Hordeum vulgare Citrate synthase (M0UG18)

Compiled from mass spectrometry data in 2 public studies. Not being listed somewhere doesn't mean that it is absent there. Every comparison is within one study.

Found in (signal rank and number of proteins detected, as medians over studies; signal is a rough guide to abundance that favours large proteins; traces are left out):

- root  rank 380 of 1900 (1 study)
- shoot  rank 560 of 1800 (1 study)
- root tip  rank 1600 of 3900 (1 study)